Title: Proteome of immortalized adult mouse microglial (IMG) cells [1-431 of 7342]

IMG cells are a commercially available immortalized microglial line derived from adult mouse brain, used as an in vitro model of the brain's resident immune cells. Cells were grown in serum-containing medium without any stimulus, lysed whole, digested, and analysed by single-shot data-independent acquisition on a trapped ion mobility time-of-flight instrument. Proteins were identified against a spectral library predicted in silico from the mouse protein sequence database.

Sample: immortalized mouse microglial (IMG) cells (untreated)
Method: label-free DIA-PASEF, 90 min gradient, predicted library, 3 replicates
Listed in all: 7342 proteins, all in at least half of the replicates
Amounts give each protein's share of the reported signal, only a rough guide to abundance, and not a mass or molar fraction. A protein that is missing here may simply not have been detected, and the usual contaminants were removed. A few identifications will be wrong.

gene,description,share (%)
H2ax,Histone H2AX,0.66
Actg1,"Actin, cytoplasmic 2",0.59
H3c1/H3c2,Histone H3.1,0.51
Ppia,Peptidyl-prolyl cis-trans isomerase A,0.49
H1-2,Histone H1.2,0.48
Ldha,L-lactate dehydrogenase A chain,0.45
Slc25a5,ADP/ATP translocase 2,0.43
Hsp90ab1,Heat shock protein HSP 90-beta,0.42
Eef1a1,Elongation factor 1-alpha 1,0.41
Eno1,Alpha-enolase,0.4
Vim,Vimentin,0.39
H4c1,Histone H4,0.39
Fabp5,Fatty acid-binding protein 5,0.37
Ncl,Nucleolin,0.35
Pkm,Pyruvate kinase PKM,0.35
Hnrnpu,Heterogeneous nuclear ribonucleoprotein U,0.35
Rpl27a,Large ribosomal subunit protein uL15,0.33
Pdia3,Protein disulfide-isomerase A3,0.32
Hspa8,Heat shock cognate 71 kDa protein,0.32
Pgd,"6-phosphogluconate dehydrogenase, decarboxylating",0.31
Eef2,Elongation factor 2,0.3
Gapdh,Glyceraldehyde-3-phosphate dehydrogenase,0.3
Cfl1,Cofilin-1,0.3
Pgk1,Phosphoglycerate kinase 1,0.3
Hspe1,"10 kDa heat shock protein, mitochondrial",0.29
H2bc9/H2bc4,Histone H2B type 1-H,0.29
Hspa5,Endoplasmic reticulum chaperone BiP,0.28
Atp5f1b,"ATP synthase F(1) complex catalytic subunit beta, mitochondrial",0.28
Tpi1,Triosephosphate isomerase,0.28
Atp5f1a,"ATP synthase F(1) complex subunit alpha, mitochondrial",0.27
Atp5if1,"ATPase inhibitor, mitochondrial",0.27
Rps23,Small ribosomal subunit protein uS12,0.27
Rps7,Small ribosomal subunit protein eS7,0.26
Prdx1,Peroxiredoxin-1,0.26
Ran,GTP-binding nuclear protein Ran,0.26
Phgdh,D-3-phosphoglycerate dehydrogenase,0.26
Pfn1,Profilin-1,0.26
Pcna,Proliferating cell nuclear antigen,0.25
H1-5,Histone H1.5,0.25
Tubb4b,Tubulin beta-4B chain,0.24
Slc25a3,Solute carrier family 25 member 3,0.24
Rps27a,Ubiquitin-ribosomal protein eS31 fusion protein,0.24
Gpi,Glucose-6-phosphate isomerase,0.24
Lgals1,Galectin-1,0.23
Rps6,Small ribosomal subunit protein eS6,0.23
Aldoa,Fructose-bisphosphate aldolase A,0.23
Rpl23a,Large ribosomal subunit protein uL23,0.23
Tkt,Transketolase,0.23
Lcp1,Plastin-2,0.22
Rpl3,Large ribosomal subunit protein uL3,0.22
Mdh2,"Malate dehydrogenase, mitochondrial",0.22
Calr,Calreticulin,0.22
Eif4a1,Eukaryotic initiation factor 4A-I,0.22
Ctsd,Cathepsin D,0.22
Nap1l4,Nucleosome assembly protein 1-like 4,0.22
Rpl14,Large ribosomal subunit protein eL14,0.21
Rpl15,Large ribosomal subunit protein eL15,0.21
Hspa9,"Stress-70 protein, mitochondrial",0.21
Hspd1,"60 kDa heat shock protein, mitochondrial",0.21
Lgals3,Galectin-3,0.21
Rpl21,Large ribosomal subunit protein eL21,0.2
Hnrnpa2b1,Heterogeneous nuclear ribonucleoproteins A2/B1,0.2
Hsp90b1,Endoplasmin,0.2
Tuba1c,Tubulin alpha-1C chain,0.2
Rps4x,Small ribosomal subunit protein eS4,0.2
Rps3,Small ribosomal subunit protein uS3,0.19
Pgam1,Phosphoglycerate mutase 1,0.19
Vdac2,Non-selective voltage-gated ion channel VDAC2,0.19
Pcbp1,Poly(rC)-binding protein 1,0.19
Rpl32,Large ribosomal subunit protein eL32,0.19
Npm1,Nucleophosmin,0.19
Rpsa,Small ribosomal subunit protein uS2,0.19
Vat1,Synaptic vesicle membrane protein VAT-1 homolog,0.19
Capg,Macrophage-capping protein,0.19
Txn,Thioredoxin,0.18
Rps9,Small ribosomal subunit protein uS4,0.18
H1-4,Histone H1.4,0.18
Rps8,Small ribosomal subunit protein eS8,0.18
Rpl4,Large ribosomal subunit protein uL4,0.18
Hsp90aa1,Heat shock protein HSP 90-alpha,0.18
Eef1g,Elongation factor 1-gamma,0.18
Pa2g4,Proliferation-associated protein 2G4,0.18
Rack1,Small ribosomal subunit protein RACK1,0.18
Shmt2,"Serine hydroxymethyltransferase, mitochondrial",0.18
Eif5a,Eukaryotic translation initiation factor 5A-1,0.18
Rpl30,Large ribosomal subunit protein eL30,0.17
Rac1,Ras-related C3 botulinum toxin substrate 1,0.17
Trap1,"Heat shock protein 75 kDa, mitochondrial",0.17
Tubb5,Tubulin beta-5 chain,0.17
Rpl8,Large ribosomal subunit protein uL2,0.17
Hnrnpa1,Heterogeneous nuclear ribonucleoprotein A1,0.16
Rpl9,Large ribosomal subunit protein uL6,0.16
Hnrnpa3,Heterogeneous nuclear ribonucleoprotein A3,0.16
Nme1,Nucleoside diphosphate kinase A,0.16
Phb2,Prohibitin-2,0.16
Rps14,Small ribosomal subunit protein uS11,0.16
Rpl13a,Large ribosomal subunit protein uL13,0.16
Rpl35,Large ribosomal subunit protein uL29,0.15
Ctsb,Cathepsin B,0.15
Rpl26,Large ribosomal subunit protein uL24,0.15
H2az1/H2az2,Histone H2A.Z,0.15
Mdh1,"Malate dehydrogenase, cytoplasmic",0.15
Rps3a,Small ribosomal subunit protein eS1,0.15
Rpl6,Large ribosomal subunit protein eL6,0.15
Rpl28,Large ribosomal subunit protein eL28,0.15
Canx,Calnexin,0.15
Rpl37a,Large ribosomal subunit protein eL43,0.15
Rps16,Small ribosomal subunit protein uS9,0.14
Rpl18a,Large ribosomal subunit protein eL20,0.14
P4hb,Protein disulfide-isomerase,0.14
Acta1,"Actin, alpha skeletal muscle",0.14
Fus,RNA-binding protein FUS,0.14
Rpl13,Large ribosomal subunit protein eL13,0.14
Oat,"Ornithine aminotransferase, mitochondrial",0.14
Gna13,Guanine nucleotide-binding protein subunit alpha-13,0.14
Aldh2,"Aldehyde dehydrogenase, mitochondrial",0.14
H2bc26/H2bu2,Histone H2B type 3-B,0.14
Macroh2a1,Core histone macro-H2A.1,0.14
Lmna,Prelamin-A/C,0.14
Rpl7,Large ribosomal subunit protein uL30,0.14
Srm,Spermidine synthase,0.14
Capzb,F-actin-capping protein subunit beta,0.14
Flna,Filamin-A,0.14
Mybbp1a,Myb-binding protein 1A,0.14
Rpl24,Large ribosomal subunit protein eL24,0.13
Ccdc71,Coiled-coil domain-containing protein 71,0.13
Fau,Ubiquitin-like FUBI-ribosomal protein eS30 fusion protein,0.13
Rpl18,Large ribosomal subunit protein eL18,0.13
Cct8,T-complex protein 1 subunit theta,0.13
Pdia4,Protein disulfide-isomerase A4,0.13
Rpl29,Large ribosomal subunit protein eL29,0.13
Anxa5,Annexin A5,0.13
Cs,"Citrate synthase, mitochondrial",0.13
Pcbp2,Poly(rC)-binding protein 2,0.13
Rpl12,Large ribosomal subunit protein uL11,0.13
Hnrnpc,Heterogeneous nuclear ribonucleoproteins C1/C2,0.12
Atp1a1,Sodium/potassium-transporting ATPase subunit alpha-1,0.12
Rpl5,Large ribosomal subunit protein uL18,0.12
Mif,Macrophage migration inhibitory factor,0.12
Ybx1,Y-box-binding protein 1,0.12
Ddx5,Probable ATP-dependent RNA helicase DDX5,0.12
Psap,Prosaposin,0.12
Rps18,Small ribosomal subunit protein uS13,0.12
Rpl7a,Large ribosomal subunit protein eL8,0.12
Hnrnpab,Heterogeneous nuclear ribonucleoprotein A/B,0.12
Got2,"Aspartate aminotransferase, mitochondrial",0.12
Ddost,Dolichyl-diphosphooligosaccharide--protein glycosyltransferase 48 kDa subunit,0.12
Erp29,Endoplasmic reticulum resident protein 29,0.12
Hmgb1,High mobility group protein B1,0.12
Rps12,Small ribosomal subunit protein eS12,0.12
Iqgap1,Ras GTPase-activating-like protein IQGAP1,0.12
Hmgb2,High mobility group protein B2,0.11
Msn,Moesin,0.11
Taldo1,Transaldolase,0.11
Nars1,"Asparagine--tRNA ligase, cytoplasmic",0.11
Rpl27,Large ribosomal subunit protein eL27,0.11
Rps25,Small ribosomal subunit protein eS25,0.11
Coro1c,Coronin-1C,0.11
Gusb,Beta-glucuronidase,0.11
Rpl11,Large ribosomal subunit protein uL5,0.11
Rps20,Small ribosomal subunit protein uS10,0.11
Rpl17,Large ribosomal subunit protein uL22,0.11
Arhgdia,Rho GDP-dissociation inhibitor 1,0.11
Rps5,Small ribosomal subunit protein uS7,0.11
Pabpc1,Polyadenylate-binding protein 1,0.11
Cltc,Clathrin heavy chain 1,0.11
Pfkp,"ATP-dependent 6-phosphofructokinase, platelet type",0.1
Psat1,Phosphoserine aminotransferase,0.1
Suz12,Polycomb protein Suz12,0.1
Nap1l1,Nucleosome assembly protein 1-like 1,0.1
Hspa4,Heat shock 70 kDa protein 4,0.1
Rps11,Small ribosomal subunit protein uS17,0.1
Fbl,rRNA 2'-O-methyltransferase fibrillarin,0.1
Mfge8,Lactadherin,0.1
Set,Protein SET,0.1
Rplp0,Large ribosomal subunit protein uL10,0.1
Rac2,Ras-related C3 botulinum toxin substrate 2,0.1
Tcp1,T-complex protein 1 subunit alpha,0.1
Gnb1,Guanine nucleotide-binding protein G(I)/G(S)/G(T) subunit beta-1,0.098
Kpnb1,Importin subunit beta-1,0.098
Ywhaz,14-3-3 protein zeta/delta,0.098
Myl6,Myosin light polypeptide 6,0.098
G6pdx,Glucose-6-phosphate 1-dehydrogenase X,0.098
Apex1,DNA repair nuclease/redox regulator APEX1,0.097
Atp5c1,ATP synthase subunit gamma,0.097
Actr2,Actin-related protein 2,0.097
Fasn,Fatty acid synthase,0.096
Oxct1,"Succinyl-CoA:3-ketoacid coenzyme A transferase 1, mitochondrial",0.096
Snd1,Staphylococcal nuclease domain-containing protein 1,0.096
Ptma,Prothymosin alpha,0.096
Rpl22,Large ribosomal subunit protein eL22,0.096
Aco2,"Aconitate hydratase, mitochondrial",0.095
Rps15a,Small ribosomal subunit protein uS8,0.094
Ctss,Cathepsin S,0.094
Ssr1,Translocon-associated protein subunit alpha,0.094
Rps2,Small ribosomal subunit protein uS5,0.094
Phb1,Prohibitin 1,0.094
Txnl1,Thioredoxin-like protein 1,0.093
Rab1a,Ras-related protein Rab-1A,0.093
Rps29,Small ribosomal subunit protein uS14,0.093
Rpl31,Large ribosomal subunit protein eL31,0.093
Rbbp7,Histone-binding protein RBBP7,0.093
Srsf3,Serine/arginine-rich splicing factor 3,0.092
Ppib,Peptidyl-prolyl cis-trans isomerase B,0.092
Ctsz,Cathepsin Z,0.092
Gsto1,Glutathione S-transferase omega-1,0.092
Cotl1,Coactosin-like protein,0.092
Ahcy,Adenosylhomocysteinase,0.09
Gsn,Gelsolin,0.089
Uqcrc1,"Cytochrome b-c1 complex subunit 1, mitochondrial",0.089
Atp6v1a,V-type proton ATPase catalytic subunit A,0.089
Rhoa,Transforming protein RhoA,0.088
Adss2,Adenylosuccinate synthetase isozyme 2,0.088
Slc27a4,Long-chain fatty acid transport protein 4,0.088
Snrpg,Small nuclear ribonucleoprotein G,0.087
Blvra,Biliverdin reductase A,0.087
Vcp,Transitional endoplasmic reticulum ATPase,0.086
Por,NADPH--cytochrome P450 reductase,0.086
Fv4,Retrovirus-related Env polyprotein from Fv-4 locus,0.086
Hnrnpl,Heterogeneous nuclear ribonucleoprotein L,0.086
Rpl10a,Large ribosomal subunit protein uL1,0.085
Eef1b,Elongation factor 1-beta,0.085
Atp6v1b2,"V-type proton ATPase subunit B, brain isoform",0.085
Arhgdib,Rho GDP-dissociation inhibitor 2,0.085
Npc2,NPC intracellular cholesterol transporter 2,0.084
Myo1d,Unconventional myosin-Id,0.084
Tecr,Very-long-chain enoyl-CoA reductase,0.084
Rpl36,Large ribosomal subunit protein eL36,0.083
Got1,"Aspartate aminotransferase, cytoplasmic",0.082
Hnrnpm,Heterogeneous nuclear ribonucleoprotein M,0.082
Psma1,Proteasome subunit alpha type-1,0.082
Rsl1d1,Ribosomal L1 domain-containing protein 1,0.081
Cct4,T-complex protein 1 subunit delta,0.081
Pdia6,Protein disulfide-isomerase A6,0.081
St13,Hsc70-interacting protein,0.081
Cndp2,Cytosolic non-specific dipeptidase,0.081
Rps13,Small ribosomal subunit protein uS15,0.081
Ckb,Creatine kinase B-type,0.081
Tufm,"Elongation factor Tu, mitochondrial",0.08
Eif1ax,"Eukaryotic translation initiation factor 1A, X-chromosomal",0.08
Hprt1,Hypoxanthine-guanine phosphoribosyltransferase,0.079
Mtco2,Cytochrome c oxidase subunit 2,0.079
Sgpl1,Sphingosine-1-phosphate lyase 1,0.079
Rab14,Ras-related protein Rab-14,0.078
Rpn1,Dolichyl-diphosphooligosaccharide--protein glycosyltransferase subunit 1,0.078
Prdx3,"Thioredoxin-dependent peroxide reductase, mitochondrial",0.077
Sod1,Superoxide dismutase [Cu-Zn],0.077
Ewsr1,RNA-binding protein EWS,0.077
Ptbp2,Polypyrimidine tract-binding protein 2,0.076
Rpl10,Large ribosomal subunit protein uL16,0.076
Myh9,Myosin-9,0.076
Osbpl8,Oxysterol-binding protein-related protein 8,0.076
Ptbp3,Polypyrimidine tract-binding protein 3,0.075
Tln1,Talin-1,0.075
Usp14,Ubiquitin carboxyl-terminal hydrolase 14,0.075
Sar1b,Small COPII coat GTPase SAR1B,0.074
Eif2s2,Eukaryotic translation initiation factor 2 subunit 2,0.074
Hnrnpd,Heterogeneous nuclear ribonucleoprotein D0,0.074
Rab7a,Ras-related protein Rab-7a,0.074
Pebp1,Phosphatidylethanolamine-binding protein 1,0.074
Rps10,Small ribosomal subunit protein eS10,0.074
Bcat2,"Branched-chain-amino-acid aminotransferase, mitochondrial",0.074
Sfpq,"Splicing factor, proline- and glutamine-rich",0.074
Rbmxl1,"RNA binding motif protein, X-linked-like-1",0.074
Srsf7,Serine/arginine-rich splicing factor 7,0.074
Tardbp,TAR DNA-binding protein 43,0.074
Syncrip,Heterogeneous nuclear ribonucleoprotein Q,0.073
Gdi2,Rab GDP dissociation inhibitor beta,0.073
Fabp4,"Fatty acid-binding protein, adipocyte",0.073
Rps15,Small ribosomal subunit protein uS19,0.073
Rcc2,Protein RCC2,0.073
Slc3a2,Amino acid transporter heavy chain SLC3A2,0.073
Arpc4,Actin-related protein 2/3 complex subunit 4,0.073
Hnrnpk,Heterogeneous nuclear ribonucleoprotein K,0.073
Rpl36a,Large ribosomal subunit protein eL42,0.073
Cd68,Macrosialin,0.072
Capza1,F-actin-capping protein subunit alpha-1,0.071
Bri3bp,BRI3-binding protein,0.071
Rps21,Small ribosomal subunit protein eS21,0.071
Eif3i,Eukaryotic translation initiation factor 3 subunit I,0.071
Eif2s3x,"Eukaryotic translation initiation factor 2 subunit 3, X-linked",0.071
Arf1,ADP-ribosylation factor 1,0.071
Ptbp1,Polypyrimidine tract-binding protein 1,0.071
Rps26,Small ribosomal subunit protein eS26,0.071
Plp2,Proteolipid protein 2,0.071
Rpl35a,Large ribosomal subunit protein eL33,0.07
Cct2,T-complex protein 1 subunit beta,0.07
Alyref,THO complex subunit 4,0.07
Vdac3,Non-selective voltage-gated ion channel VDAC3,0.07
Ddx39a,ATP-dependent RNA helicase DDX39A,0.07
Acaa1a,"3-ketoacyl-CoA thiolase A, peroxisomal",0.07
Cap1,Adenylyl cyclase-associated protein 1,0.07
Cycs,"Cytochrome c, somatic",0.07
Lamp2,Lysosome-associated membrane glycoprotein 2,0.07
H2ac4/H2ac6/H2ac7/…,Histone H2A type 1-B,0.069
Elavl1,ELAV-like protein 1,0.069
Hcls1,Hematopoietic lineage cell-specific protein,0.069
Hnrnph1,Heterogeneous nuclear ribonucleoprotein H,0.068
Etf1,Eukaryotic peptide chain release factor subunit 1,0.068
Hadhb,"Trifunctional enzyme subunit beta, mitochondrial",0.068
Hnrnpa0,Heterogeneous nuclear ribonucleoprotein A0,0.068
Trim28,Transcription intermediary factor 1-beta,0.068
Slc25a4,ADP/ATP translocase 1,0.068
Vdac1,Non-selective voltage-gated ion channel VDAC1,0.068
Eprs1,Bifunctional glutamate/proline--tRNA ligase,0.068
Atic,Bifunctional purine biosynthesis protein ATIC,0.067
Eef1d,Elongation factor 1-delta,0.067
Srsf6,Serine/arginine-rich splicing factor 6,0.067
Lamp1,Lysosome-associated membrane glycoprotein 1,0.067
Gnai2,Guanine nucleotide-binding protein G(i) subunit alpha-2,0.067
Cdc37,Hsp90 co-chaperone Cdc37,0.067
Fkbp3,Peptidyl-prolyl cis-trans isomerase FKBP3,0.067
Eif3b,Eukaryotic translation initiation factor 3 subunit B,0.067
Nme2,Nucleoside diphosphate kinase B,0.067
Hnrnpf,Heterogeneous nuclear ribonucleoprotein F,0.067
Pdhb,"Pyruvate dehydrogenase E1 component subunit beta, mitochondrial",0.066
Anp32b,Acidic leucine-rich nuclear phosphoprotein 32 family member B,0.066
Pdxk,Pyridoxal kinase,0.065
Atp1a3,Sodium/potassium-transporting ATPase subunit alpha-3,0.065
Cmpk1,UMP-CMP kinase,0.065
Med24,Mediator of RNA polymerase II transcription subunit 24,0.064
Fkbp4,Peptidyl-prolyl cis-trans isomerase FKBP4,0.064
Cox4i1,"Cytochrome c oxidase subunit 4 isoform 1, mitochondrial",0.064
Nudc,Nuclear migration protein nudC,0.063
Sfxn1,Sideroflexin-1,0.063
Aifm1,"Apoptosis-inducing factor 1, mitochondrial",0.063
Hint1,Adenosine 5'-monophosphoramidase HINT1,0.063
Glrx3,Glutaredoxin-3,0.063
Ahcyl1,S-adenosylhomocysteine hydrolase-like protein 1,0.063
Nop58,Nucleolar protein 58,0.063
Slc25a13,"Electrogenic aspartate/glutamate antiporter SLC25A13, mitochondrial",0.063
Ddx21,Nucleolar RNA helicase 2,0.062
Mthfd1l,"Monofunctional C1-tetrahydrofolate synthase, mitochondrial",0.062
Akr1a1,Aldo-keto reductase family 1 member A1,0.062
Cct5,T-complex protein 1 subunit epsilon,0.062
Dld,"Dihydrolipoyl dehydrogenase, mitochondrial",0.062
Lrrc59,Leucine-rich repeat-containing protein 59,0.062
Khdrbs1,"KH domain-containing, RNA-binding, signal transduction-associated protein 1",0.062
Hyou1,Hypoxia up-regulated protein 1,0.062
Ywhag,14-3-3 protein gamma,0.061
Psmc5,26S proteasome regulatory subunit 8,0.061
Bclaf1,Bcl-2-associated transcription factor 1,0.061
Cacybp,Calcyclin-binding protein,0.061
Fkbp1a,Peptidyl-prolyl cis-trans isomerase FKBP1A,0.061
Wdr1,WD repeat-containing protein 1,0.061
Rps17,Small ribosomal subunit protein eS17,0.061
Akr1b1,Aldo-keto reductase family 1 member B1,0.061
Tuba4a,Tubulin alpha-4A chain,0.061
Cct6a,T-complex protein 1 subunit zeta,0.061
Arpc2,Actin-related protein 2/3 complex subunit 2,0.06
Fkbp2,Peptidyl-prolyl cis-trans isomerase FKBP2,0.06
Parp1,Poly [ADP-ribose] polymerase 1,0.06
Ndufa4,Cytochrome c oxidase subunit NDUFA4,0.06
Gls,"Glutaminase kidney isoform, mitochondrial",0.06
Rap1b,Ras-related protein Rap-1b,0.059
Cybb,NADPH oxidase 2,0.059
Sdhb,"Succinate dehydrogenase [ubiquinone] iron-sulfur subunit, mitochondrial",0.059
Lmnb1,Lamin-B1,0.059
Rbm3,RNA-binding protein 3,0.059
Eif3a,Eukaryotic translation initiation factor 3 subunit A,0.058
Cct7,T-complex protein 1 subunit eta,0.058
Recql5,ATP-dependent DNA helicase Q5,0.058
Anpep,Aminopeptidase N,0.058
Cct3,T-complex protein 1 subunit gamma,0.058
Psma7,Proteasome subunit alpha type-7,0.058
Immt,MICOS complex subunit Mic60,0.058
Cd9,CD9 antigen,0.058
Vars1,Valine--tRNA ligase,0.058
Ptges3,Prostaglandin E synthase 3,0.058
Fh,"Fumarate hydratase, mitochondrial",0.058
Rps27l,Small ribosomal subunit protein eS27-like,0.057
Rps19,Small ribosomal subunit protein eS19,0.057
Nop2,28S rRNA (cytosine-C(5))-methyltransferase,0.057
Glud1,"Glutamate dehydrogenase 1, mitochondrial",0.057
Rpl34,Large ribosomal subunit protein eL34,0.057
Farsb,Phenylalanine--tRNA ligase beta subunit,0.057
Acat1,"Acetyl-CoA acetyltransferase, mitochondrial",0.057
Esd,S-formylglutathione hydrolase,0.057
Ddx3x,ATP-dependent RNA helicase DDX3X,0.057
Rbbp4,Histone-binding protein RBBP4,0.057
Actr3,Actin-related protein 3,0.056
Gart,Trifunctional purine biosynthetic protein adenosine-3,0.056
Steap3,Metalloreductase STEAP3,0.056
Hspa1b/Hspa1a,Heat shock 70 kDa protein 1B,0.056
Khsrp,Far upstream element-binding protein 2,0.056
Cbx3,Chromobox protein homolog 3,0.056
Ssb,Lupus La protein homolog,0.055
Srsf1,Serine/arginine-rich splicing factor 1,0.055
Rpl19,Large ribosomal subunit protein eL19,0.055
Park7,Parkinson disease protein 7 homolog,0.055
Fermt3,Fermitin family homolog 3,0.055
Cdc42,Cell division control protein 42 homolog,0.054
Ppid,Peptidyl-prolyl cis-trans isomerase D,0.054
Aldh9a1,4-trimethylaminobutyraldehyde dehydrogenase,0.054
Prpf19,Pre-mRNA-processing factor 19,0.054
Idh2,"Isocitrate dehydrogenase [NADP], mitochondrial",0.054
Rnh1,Ribonuclease inhibitor,0.054
Aldh18a1,Delta-1-pyrroline-5-carboxylate synthase,0.053
Asns,Asparagine synthetase [glutamine-hydrolyzing],0.053
Copb1,Coatomer subunit beta,0.053
Gpnmb,Transmembrane glycoprotein NMB,0.053
Rps27,Small ribosomal subunit protein eS27,0.053
Nono,Non-POU domain-containing octamer-binding protein,0.053
Ptpn6,Tyrosine-protein phosphatase non-receptor type 6,0.052
Eif3h,Eukaryotic translation initiation factor 3 subunit H,0.052
H1-3,Histone H1.3,0.052
Anxa2,Annexin A2,0.052
Actn4,Alpha-actinin-4,0.052
Raly,RNA-binding protein Raly,0.052
Prdx2,Peroxiredoxin-2,0.052
Soat1,Sterol O-acyltransferase 1,0.051
Eif3c,Eukaryotic translation initiation factor 3 subunit C,0.051
Psma3,Proteasome subunit alpha type-3,0.051
Cnbp,CCHC-type zinc finger nucleic acid binding protein,0.051
Akr1e2,"1,5-anhydro-D-fructose reductase",0.051
Atp1b3,Sodium/potassium-transporting ATPase subunit beta-3,0.051
Rars1,"Arginine--tRNA ligase, cytoplasmic",0.051
Uba1,Ubiquitin-like modifier-activating enzyme 1,0.051
Nolc1,Nucleolar and coiled-body phosphoprotein 1,0.05
G3bp1,Ras GTPase-activating protein-binding protein 1,0.05
Psma6,Proteasome subunit alpha type-6,0.05
Aprt,Adenine phosphoribosyltransferase,0.05
Idh3b,Isocitrate dehydrogenase,0.05
Naca,"Nascent polypeptide-associated complex subunit alpha, muscle-specific form",0.05
Gmpr2,GMP reductase 2,0.05
Anxa3,Annexin A3,0.05
Snrpd1,Small nuclear ribonucleoprotein Sm D1,0.05
Lasp1,LIM and SH3 domain protein 1,0.05
Atp5f1d,"ATP synthase F(1) complex subunit delta, mitochondrial",0.05
Ralb,Ras-related protein Ral-B,0.05
Rtcb,RNA-splicing ligase RtcB homolog,0.05

Core histones and linker histones lead the list together with actin, glycolytic enzymes, chaperones and ribosomal proteins, and PCNA ranks high, as expected for dividing immortalized cells. Leukocyte plastin (plastin-2) and fatty acid-binding protein 5 rank among the abundant proteins, consistent with the myeloid origin of microglia. The values are each protein's percentage share of the total measured signal, not absolute amounts.